Title: Pseudomonas putida rpsT – Small ribosomal subunit protein bS20 [Q88Q95]

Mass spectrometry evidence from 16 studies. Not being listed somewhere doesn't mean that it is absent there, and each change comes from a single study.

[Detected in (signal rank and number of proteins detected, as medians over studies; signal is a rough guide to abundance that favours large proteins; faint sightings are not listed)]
- cultured cells; #230 of 2000 (15 studies, middle half 190 to 330)

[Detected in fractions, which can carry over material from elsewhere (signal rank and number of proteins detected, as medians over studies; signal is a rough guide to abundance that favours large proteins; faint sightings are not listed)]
- cultured cells, membranes; #630 of 2400 (1 study)

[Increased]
- p-coumarate added to D-alanine and L-malate vs D-alanine and L-malate alone, in engineered Pseudomonas putida KT2440 strain grown in M9 minimal medium: 1.6-fold (n=3)

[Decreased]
- 2-aminoethylphosphonate as sole phosphorus source vs low phosphate, in membrane-enriched fraction of cultured Pseudomonas putida BIRD-1 ΔaepXVW mutant cells: 2.4-fold (n=3)
- 48 h vs 8 h in deepwell plates, in Pseudomonas putida KT2440 engineered strain 2595: 1.6-fold (n=3)
- CRISPRi of PP_0812, PP_0815 vs control strain, in Pseudomonas putida KT2440 isoprenol-producing CRISPRi strains: 2.1-fold (n=3)
- CRISPRi of PP_0812, PP_4189 vs control strain, in Pseudomonas putida KT2440 isoprenol-producing CRISPRi strains: 1.5-fold (n=3)
- CRISPRi of PP_0813, PP_0814, PP_1769 vs control strain, in Pseudomonas putida KT2440 isoprenol-producing CRISPRi strains: 1.7-fold (n=3)
- CRISPRi of PP_0813, PP_0815, PP_1317 vs control strain, in Pseudomonas putida KT2440 isoprenol-producing CRISPRi strains: 1.9-fold (n=3)
- CRISPRi PP_0368+PP_0751+PP_0812+PP_0815 vs control strain, in Pseudomonas putida KT2440 CRISPRi strains engineered for isoprenol production: 1.7-fold (n=3)
- CRISPRi PP_0368+PP_0751+PP_0812 vs control strain, in Pseudomonas putida KT2440 CRISPRi strains engineered for isoprenol production: 1.7-fold (n=3)
- CRISPRi PP_0368+PP_0751+PP_0813 vs control strain, in Pseudomonas putida KT2440 CRISPRi strains engineered for isoprenol production: 1.6-fold (n=3)
- CRISPRi PP_0368+PP_0812+PP_0813+PP_0815 vs control strain, in Pseudomonas putida KT2440 CRISPRi strains engineered for isoprenol production: 1.7-fold (n=3); this study has 3 more such comparisons